HNRNPH1 – Heteroous nuclear ribonucleoprotein H1, Gallus gallus

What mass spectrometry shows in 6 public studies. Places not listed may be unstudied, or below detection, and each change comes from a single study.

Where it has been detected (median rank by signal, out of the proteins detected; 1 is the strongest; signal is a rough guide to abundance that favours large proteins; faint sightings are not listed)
- DT40 cells	rank 78 of 5100 (2 studies, 45 to 110)
- brain	rank 210 of 6300 (1 study)
- liver	rank 210 of 5300 (1 study)
- embryonic fibroblasts	rank 250 of 2300 (1 study)

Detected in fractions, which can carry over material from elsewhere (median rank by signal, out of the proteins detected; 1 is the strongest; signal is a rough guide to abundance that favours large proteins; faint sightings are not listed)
- DT40 cells, chromatin	rank 27 of 4200 (1 study)
- cultured cells, chromosome scaffold	rank 60 of 300 (1 study)